## APM3 (AP-3 complex subunit mu), Saccharomyces cerevisiae [P38153]

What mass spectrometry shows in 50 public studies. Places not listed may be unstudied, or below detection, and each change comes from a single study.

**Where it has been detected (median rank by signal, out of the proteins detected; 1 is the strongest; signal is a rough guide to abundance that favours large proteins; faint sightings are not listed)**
• cultured cells | rank 1700 of 3700 (49 studies, middle half 1500 to 2200)
• meiotic cells | rank 1600 of 2600 (1 study)

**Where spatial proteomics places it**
• golgi apparatus | yeast cells
• Golgi apparatus | yeast cells

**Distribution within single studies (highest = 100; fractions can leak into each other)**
• fractions of cultured cells: ER membranes, Rtn1 immunoisolation 100, carbonate-washed membranes 67, crude membranes 61, whole 54

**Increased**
• nitrogen limitation (C/N 50) vs carbon limitation [Saccharomyces cerevisiae chemostat cultures at dilution rate 0.2 per hour]: 1.5x (n=2)
• nitrogen limitation (C/N 115) vs carbon limitation [Saccharomyces cerevisiae chemostat cultures at dilution rate 0.2 per hour]: 1.6x (n=2)

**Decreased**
• desiccated and rehydrated soluble fraction vs total lysate [clarified lysate of Saccharomyces cerevisiae BY4742 cells from log-phase culture]: 2.5x (n=3)